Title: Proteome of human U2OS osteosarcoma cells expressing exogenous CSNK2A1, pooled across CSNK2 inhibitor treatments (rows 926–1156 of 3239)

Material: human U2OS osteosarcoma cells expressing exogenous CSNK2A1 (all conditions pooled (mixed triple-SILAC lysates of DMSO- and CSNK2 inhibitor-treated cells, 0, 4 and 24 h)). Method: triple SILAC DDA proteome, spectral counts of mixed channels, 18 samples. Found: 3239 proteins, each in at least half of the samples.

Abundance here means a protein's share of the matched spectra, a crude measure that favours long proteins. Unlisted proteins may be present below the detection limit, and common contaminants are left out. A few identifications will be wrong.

Rank	Symbol	Accession	Name	Share (ppm)
926	NSF	P46459	Vesicle-fusing ATPase	240
927	TOMM22	Q9NS69	Mitochondrial import receptor subunit TOM22 homolog	240
928	ATP1B3	P54709	Sodium/potassium-transporting ATPase subunit beta-3	240
929	GFUS	Q13630	GDP-L-fucose synthase	240
930	POGZ	Q7Z3K3	Pogo transposable element with ZNF domain	240
931	PPIF	P30405	Peptidyl-prolyl cis-trans isomerase F, mitochondrial	240
932	FUBP3	Q96I24	Far upstream element-binding protein 3	240
933	ECI1	P42126	Enoyl-CoA delta isomerase 1, mitochondrial	240
934	TBCD	Q9BTW9	Tubulin-specific chaperone D	240
935	NPLOC4	Q8TAT6	Nuclear protein localization protein 4 homolog	240
936	RAB10	P61026	Ras-related protein Rab-10	240
937	H2AZ1/H2AZ2	P0C0S5	Histone H2A.Z	230
938	EIF3K	Q9UBQ5	Eukaryotic translation initiation factor 3 subunit K	230
939	CORO1B	Q9BR76	Coronin-1B	230
940	TUBG1/TUBG2	P23258	Tubulin gamma-1 chain	230
941	IST1	P53990	IST1 homolog	230
942	PES1	O00541	Pescadillo homolog	230
943	EIF2B4	Q9UI10	Translation initiation factor eIF2B subunit delta	230
944	NUP85	Q9BW27	Nuclear pore complex protein Nup85	230
945	DAZAP1	Q96EP5	DAZ-associated protein 1	230
946	PSPC1	Q8WXF1	Paraspeckle component 1	230
947	PEPD	P12955	Xaa-Pro dipeptidase	230
948	MKI67	P46013	Proliferation marker protein Ki-67	230
949	CYB5B	O43169	Cytochrome b5 type B	230
950	PTGES2	Q9H7Z7	Prostaglandin E synthase 2	230
951	TPM4	P67936	Tropomyosin alpha-4 chain	230
952	NHERF1	O14745	Na(+)/H(+) exchange regulatory cofactor NHE-RF1	230
953	PLXNB2	O15031	Plexin-B2	230
954	SIN3A	Q96ST3	Paired amphipathic helix protein Sin3a	230
955	DIABLO	Q9NR28	Diablo IAP-binding mitochondrial protein	230
956	TRIP10	Q15642	Cdc42-interacting protein 4	230
957	NOL6	Q9H6R4	Nucleolar protein 6	230
958	DFFA	O00273	DNA fragmentation factor subunit alpha	230
959	HPRT1	P00492	Hypoxanthine-guanine phosphoribosyltransferase	230
960	MAGOHB	Q96A72	Protein mago nashi homolog 2	230
961	ZNF326	Q5BKZ1	DBIRD complex subunit ZNF326	230
962	UFD1	Q92890	Ubiquitin recognition factor in ER-associated degradation protein 1	230
963	RPA1	P27694	Replication protein A 70 kDa DNA-binding subunit	230
964	EIF3H	O15372	Eukaryotic translation initiation factor 3 subunit H	230
965	PSMD14	O00487	26S proteasome non-ATPase regulatory subunit 14	230
966	EHD4	Q9H223	EH domain-containing protein 4	230
967	NDC80	O14777	Kinetochore protein NDC80 homolog	230
968	CDK2	P24941	Cyclin-dependent kinase 2	230
969	ATAD3C/ATAD3A	Q5T2N8	ATPase family AAA domain-containing protein 3C	230
970	SFXN3	Q9BWM7	Sideroflexin-3	230
971	SGTA	O43765	Small glutamine-rich tetratricopeptide repeat-containing protein alpha	230
972	FHOD1	Q9Y613	FH1/FH2 domain-containing protein 1	230
973	SBDS	Q9Y3A5	Ribosome maturation protein SBDS	230
974	SMARCC2	Q8TAQ2	SWI/SNF complex subunit SMARCC2	230
975	KIF2B/KIF2C	Q8N4N8	Kinesin-like protein KIF2B	220
976	BAIAP2	Q9UQB8	BAR/IMD domain-containing adapter protein 2	220
977	SURF4	O15260	Surfeit locus protein 4	220
978	ASPH	Q12797	Aspartyl/asparaginyl beta-hydroxylase	220
979	PTPN1	P18031	Tyrosine-protein phosphatase non-receptor type 1	220
980	PPP1CA	P62136	Serine/threonine-protein phosphatase PP1-alpha catalytic subunit	220
981	NOLC1	Q14978	Nucleolar and coiled-body phosphoprotein 1	220
982	RBM8A	Q9Y5S9	RNA-binding protein 8A	220
983	GSPT1	P15170	Eukaryotic peptide chain release factor GTP-binding subunit ERF3A	220
984	TIAL1	Q01085	Nucleolysin TIAR	220
985	ATP2A1/ATP2A2/ATP2A3	O14983	Sarcoplasmic/endoplasmic reticulum calcium ATPase 1	220
986	MTHFD2	P13995	Bifunctional methylenetetrahydrofolate dehydrogenase/cyclohydrolase, mitochondrial	220
987	NIPSNAP1	Q9BPW8	Protein NipSnap homolog 1	220
988	BMS1	Q14692	Ribosome biogenesis protein BMS1 homolog	220
989	RAE1	P78406	mRNA export factor RAE1	220
990	MTHFD1L	Q6UB35	Monofunctional C1-tetrahydrofolate synthase, mitochondrial	220
991	CCDC47	Q96A33	PAT complex subunit CCDC47	220
992	RAD50	Q92878	DNA repair protein RAD50	220
993	PDLIM7	Q9NR12	PDZ and LIM domain protein 7	220
994	RPL28	P46779	Large ribosomal subunit protein eL28	220
995	TIMM50	Q3ZCQ8	Mitochondrial import inner membrane translocase subunit TIM50	220
996	CELF2/CELF1	O95319	CUGBP Elav-like family member 2	220
997	REXO2	Q9Y3B8	Oligoribonuclease, mitochondrial	220
998	CNN2	Q99439	Calponin-2	220
999	SRP14	P37108	Signal recognition particle 14 kDa protein	220
1000	ABCD3	P28288	ATP-binding cassette sub-family D member 3	220
1001	BLVRA	P53004	Biliverdin reductase A	220
1002	CPSF6	Q16630	Cleavage and polyadenylation specificity factor subunit 6	220
1003	POLDIP3	Q9BY77	Polymerase delta-interacting protein 3	220
1004	SRSF3	P84103	Serine/arginine-rich splicing factor 3	220
1005	PMPCB	O75439	Mitochondrial-processing peptidase subunit beta	220
1006	SEH1L	Q96EE3	Nucleoporin SEH1	220
1007	ZFR	Q96KR1	Zinc finger RNA-binding protein	220
1008	CEBPZ	Q03701	CCAAT/enhancer-binding protein zeta	220
1009	SRSF6	Q13247	Serine/arginine-rich splicing factor 6	220
1010	ALYREF	Q86V81	THO complex subunit 4	220
1011	IGF2R	P11717	Cation-independent mannose-6-phosphate receptor	210
1012	TUBA3C/TUBA3D/TUBA3E	P0DPH7	Tubulin alpha-3C chain	210
1013	SKP1	P63208	S-phase kinase-associated protein 1	210
1014	ABHD10	Q9NUJ1	Palmitoyl-protein thioesterase ABHD10, mitochondrial	210
1015	TCEA1/TCEA2	P23193	Transcription elongation factor A protein 1	210
1016	OCIAD2	Q56VL3	OCIA domain-containing protein 2	210
1017	PRRC2C	Q9Y520	Protein PRRC2C	210
1018	CNBP	P62633	CCHC-type zinc finger nucleic acid binding protein	210
1019	BAG2	O95816	BAG family molecular chaperone regulator 2	210
1020	ITGA3	P26006	Integrin alpha-3	210
1021	SUPT6H	Q7KZ85	Transcription elongation factor SPT6	210
1022	KLC2	Q9H0B6	Kinesin light chain 2	210
1023	AFG3L2	Q9Y4W6	Mitochondrial inner membrane m-AAA protease component AFG3L2	210
1024	DNM1	Q05193	Dynamin-1	210
1025	DDTL/DDT	A6NHG4	D-dopachrome decarboxylase-like protein	210
1026	NDUFA9	Q16795	NADH dehydrogenase [ubiquinone] 1 alpha subcomplex subunit 9, mitochondrial	210
1027	RAB18	Q9NP72	Ras-related protein Rab-18	210
1028	UQCR10	Q9UDW1	Cytochrome b-c1 complex subunit 9	210
1029	DNPEP	Q9ULA0	Aspartyl aminopeptidase	210
1030	NLN	Q9BYT8	Neurolysin, mitochondrial	210
1031	ATP5PB	P24539	ATP synthase peripheral stalk subunit b, mitochondrial	210
1032	KLC1/KLC3	Q07866	Kinesin light chain 1	210
1033	PSMD7	P51665	26S proteasome non-ATPase regulatory subunit 7	210
1034	ATP5MG	O75964	ATP synthase F(0) complex subunit g, mitochondrial	210
1035	ABHD14B	Q96IU4	Putative protein-lysine deacylase ABHD14B	210
1036	CAMK2G	Q13555	Calcium/calmodulin-dependent protein kinase type II subunit gamma	210
1037	PGM2	Q96G03	Phosphopentomutase	210
1038	DNAAF5	Q86Y56	Dynein axonemal assembly factor 5	210
1039	PPT1	P50897	Palmitoyl-protein thioesterase 1	210
1040	BTF3L4	Q96K17	Transcription factor BTF3 homolog 4	210
1041	ATP5MF	P56134	ATP synthase F(0) complex subunit f, mitochondrial	210
1042	AP1M1	Q9BXS5	AP-1 complex subunit mu-1	210
1043	EIF4A2	Q14240	Eukaryotic initiation factor 4A-II	200
1044	TBCB	Q99426	Tubulin-folding cofactor B	200
1045	UMPS	P11172	Uridine 5'-monophosphate synthase	200
1046	THOC2	Q8NI27	THO complex subunit 2	200
1047	ARPC3	O15145	Actin-related protein 2/3 complex subunit 3	200
1048	GNPDA1	P46926	Glucosamine-6-phosphate deaminase 1	200
1049	CAV3/CAV1	P56539	Caveolin-3	200
1050	TTLL12	Q14166	Tubulin--tyrosine ligase-like protein 12	200
1051	PPP2R5A/PPP2R5B/PPP2R5E	Q15172	Serine/threonine-protein phosphatase 2A 56 kDa regulatory subunit alpha isoform	200
1052	CALB1/CALB2	P05937	Calbindin	200
1053	DLST	P36957	Dihydrolipoyllysine-residue succinyltransferase component of 2-oxoglutarate dehydrogenase complex, mitochondrial	200
1054	UBR4	Q5T4S7	E3 ubiquitin-protein ligase UBR4	200
1055	CLPX	O76031	ATP-dependent clpX-like chaperone, mitochondrial	200
1056	PTMA	P06454	Prothymosin alpha	200
1057	ARL8A/ARL8B	Q96BM9	ADP-ribosylation factor-like protein 8A	200
1058	ADSS2/ADSS1	P30520	Adenylosuccinate synthetase isozyme 2	200
1059	HMOX2	P30519	Heme oxygenase 2	200
1060	METAP1	P53582	Methionine aminopeptidase 1	200
1061	PSMD8	P48556	26S proteasome non-ATPase regulatory subunit 8	200
1062	ARF4	P18085	ADP-ribosylation factor 4	200
1063	RDH11	Q8TC12	Retinol dehydrogenase 11	200
1064	ALCAM	Q13740	CD166 antigen	200
1065	PRKAR2A	P13861	cAMP-dependent protein kinase type II-alpha regulatory subunit	200
1066	RAP2A/RAP2B	P10114	Ras-related protein Rap-2a	200
1067	AIP	O00170	AH receptor-interacting protein	200
1068	KPNA3	O00505	Importin subunit alpha-4	200
1069	ARFGAP1	Q8N6T3	ADP-ribosylation factor GTPase-activating protein 1	200
1070	SRPRB	Q9Y5M8	Signal recognition particle receptor subunit beta	200
1071	EZHIP	Q86X51	EZH inhibitory protein	200
1072	LONP1	P36776	Lon protease homolog, mitochondrial	200
1073	MRPS9	P82933	Small ribosomal subunit protein uS9m	200
1074	SMS	P52788	Spermine synthase	200
1075	RPS6KA1	Q15418	Ribosomal protein S6 kinase alpha-1	200
1076	COX4I1	P13073	Cytochrome c oxidase subunit 4 isoform 1, mitochondrial	200
1077	MYG1	Q9HB07	MYG1 exonuclease	200
1078	PCMT1	P22061	Protein-L-isoaspartate(D-aspartate) O-methyltransferase	200
1079	AMPD2	Q01433	AMP deaminase 2	200
1080	FLII	Q13045	Protein flightless-1 homolog	200
1081	ACAT2	Q9BWD1	Acetyl-CoA acetyltransferase, cytosolic	200
1082	OGA	O60502	Protein O-GlcNAcase	190
1083	TMX1	Q9H3N1	Thioredoxin-related transmembrane protein 1	190
1084	GGH	Q92820	Gamma-glutamyl hydrolase	190
1085	PPP2R2A/PPP2R2B/PPP2R2D/…	P63151	Serine/threonine-protein phosphatase 2A 55 kDa regulatory subunit B alpha isoform	190
1086	OSBP	P22059	Oxysterol-binding protein 1	190
1087	EPHX1	P07099	Epoxide hydrolase 1	190
1088	SAE1	Q9UBE0	SUMO-activating enzyme subunit 1	190
1089	ERLIN1	O75477	Erlin-1	190
1090	EFHD2/EFHD1	Q96C19	EF-hand domain-containing protein D2	190
1091	NUDCD1	Q96RS6	NudC domain-containing protein 1	190
1092	SNRPD3	P62318	Small nuclear ribonucleoprotein Sm D3	190
1093	SRP54	P61011	Signal recognition particle subunit SRP54	190
1094	PMPCA	Q10713	Mitochondrial-processing peptidase subunit alpha	190
1095	MAP2K3/MAP2K6	P46734	Dual specificity mitogen-activated protein kinase kinase 3	190
1096	SLC25A10	Q9UBX3	Mitochondrial dicarboxylate carrier	190
1097	RCN1	Q15293	Reticulocalbin-1	190
1098	MRPS34	P82930	Small ribosomal subunit protein mS34	190
1099	PTPN11	Q06124	Tyrosine-protein phosphatase non-receptor type 11	190
1100	SNX2	O60749	Sorting nexin-2	190
1101	RELA	Q04206	Transcription factor p65	190
1102	RPS25	P62851	Small ribosomal subunit protein eS25	190
1103	UBQLN2	Q9UHD9	Ubiquilin-2	190
1104	ARL3	P36405	ADP-ribosylation factor-like protein 3	190
1105	HINT1	P49773	Adenosine 5'-monophosphoramidase HINT1	190
1106	NAXE	Q8NCW5	NAD(P)H-hydrate epimerase	190
1107	RAB1C/RAB1B	Q92928	Putative Ras-related protein Rab-1C	190
1108	MRPS35	P82673	Small ribosomal subunit protein mS35	190
1109	SGPL1	O95470	Sphingosine-1-phosphate lyase 1	190
1110	PRPF40A	O75400	Pre-mRNA-processing factor 40 homolog A	190
1111	SNRPD1	P62314	Small nuclear ribonucleoprotein Sm D1	190
1112	DSTN	P60981	Destrin	190
1113	PSMB4	P28070	Proteasome subunit beta type-4	190
1114	EXOSC10	Q01780	Exosome complex component 10	190
1115	GNL3	Q9BVP2	Guanine nucleotide-binding protein-like 3	190
1116	GET3	O43681	ATPase GET3	190
1117	PRDX4	Q13162	Peroxiredoxin-4	190
1118	PCK1/PCK2	P35558	Phosphoenolpyruvate carboxykinase, cytosolic [GTP]	190
1119	MT-CO2	P00403	Cytochrome c oxidase subunit 2	190
1120	UBE2D3/UBE2D2	P61077	Ubiquitin-conjugating enzyme E2 D3	190
1121	TNKS1BP1	Q9C0C2	182 kDa tankyrase-1-binding protein	190
1122	RBM4	Q9BWF3	RNA-binding protein 4	190
1123	EMC1	Q8N766	ER membrane protein complex subunit 1	180
1124	FAF2	Q96CS3	FAS-associated factor 2	180
1125	XPO5	Q9HAV4	Exportin-5	180
1126	TPM1	P09493	Tropomyosin alpha-1 chain	180
1127	ATP6V1C1	P21283	V-type proton ATPase subunit C 1	180
1128	SNRPD2	P62316	Small nuclear ribonucleoprotein Sm D2	180
1129	PAPSS2	O95340	Bifunctional 3'-phosphoadenosine 5'-phosphosulfate synthase 2	180
1130	CLUH/PCDHAC2	O75153	Clustered mitochondria protein homolog	180
1131	SH3GL1/SH3GL2	Q99961	Endophilin-A2	180
1132	HEBP1	Q9NRV9	Heme-binding protein 1	180
1133	IDH3B	O43837	Isocitrate dehydrogenase [NAD] subunit beta, mitochondrial	180
1134	PACSIN2	Q9UNF0	Protein kinase C and casein kinase substrate in neurons protein 2	180
1135	MPST	P25325	3-mercaptopyruvate sulfurtransferase	180
1136	OGT	O15294	UDP-N-acetylglucosamine--peptide N-acetylglucosaminyltransferase 110 kDa subunit	180
1137	U2SURP	O15042	U2 snRNP-associated SURP motif-containing protein	180
1138	SMARCE1	Q969G3	SWI/SNF-related matrix-associated actin-dependent regulator of chromatin subfamily E member 1	180
1139	VAPB	O95292	Vesicle-associated membrane protein-associated protein B/C	180
1140	COPS8	Q99627	COP9 signalosome complex subunit 8	180
1141	PAFAH1B2	P68402	Platelet-activating factor acetylhydrolase IB subunit alpha2	180
1142	CSNK2B	P67870	Casein kinase II subunit beta	180
1143	RFC1	P35251	Replication factor C subunit 1	180
1144	EPHA2/EPHB3/EPHA6	P29317	Ephrin type-A receptor 2	180
1145	BSG	P35613	Basigin	180
1146	NXF1	Q9UBU9	Nuclear RNA export factor 1	180
1147	PLCB3	Q01970	1-phosphatidylinositol 4,5-bisphosphate phosphodiesterase beta-3	180
1148	BCCIP	Q9P287	BRCA2 and CDKN1A-interacting protein	180
1149	M6PR	P20645	Cation-dependent mannose-6-phosphate receptor	180
1150	ITGA6	P23229	Integrin alpha-6	180
1151	ETHE1	O95571	Persulfide dioxygenase ETHE1, mitochondrial	180
1152	CARHSP1	Q9Y2V2	Calcium-regulated heat-stable protein 1	180
1153	BAX	Q07812	Apoptosis regulator BAX	180
1154	ATP5PD	O75947	ATP synthase peripheral stalk subunit d, mitochondrial	180
1155	ATP1B1	P05026	Sodium/potassium-transporting ATPase subunit beta-1	180
1156	GTPBP4	Q9BZE4	GTP-binding protein 4	180